**Mex3b (RNA-binding protein MEX3B), Mus musculus [Q69Z36]**

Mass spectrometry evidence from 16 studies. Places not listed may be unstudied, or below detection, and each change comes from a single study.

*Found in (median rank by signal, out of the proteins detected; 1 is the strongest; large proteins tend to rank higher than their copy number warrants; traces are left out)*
- embryonic cerebral cortex: #3300 of 6200 (2 studies, 3200 to 3300)
- cortical neurons (Mus musculus with West Nile virus): #2900 of 4800 (1 study)
- testis: #3500 of 6900 (2 studies, 2500 to 4600)
- posterior presomitic mesoderm: #4100 of 7400 (1 study)
- NIH-3T3 cells: #3700 of 5700 (1 study)
- head: #3800 of 5800 (1 study)
- lung adenocarcinoma cells: #3700 of 5500 (1 study)
- embryonic fibroblasts: #4600 of 8300 (2 studies, 4300 to 4900)
- cardiac outflow tract: #4100 of 6200 (1 study)
- anterior presomitic mesoderm: #4600 of 7500 (1 study)
- somites: #4700 of 7500 (1 study)
- thymus: #5000 of 8000 (1 study)
- fibroblasts: #5100 of 7900 (1 study)

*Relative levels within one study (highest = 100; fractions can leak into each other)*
- fractions of neural stem cells: cytosol 100, whole 73, nucleus 32

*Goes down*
- CYLD-deficient vs wild-type, day 3 of reprogramming — mouse embryonic fibroblasts and early iPSC colonies during reprogramming with Yamanaka factors — 1.5x (n=3)
- CYLD-deficient vs wild-type, day 4 of reprogramming — mouse embryonic fibroblasts and early iPSC colonies during reprogramming with Yamanaka factors — 2.6x (n=3)

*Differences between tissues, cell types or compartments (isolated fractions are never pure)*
- nucleus vs whole cell input — mouse neural stem cells — 2.3x lower (n=4)
- nucleus vs cytosol — mouse neural stem cells — 3.2x lower (n=4)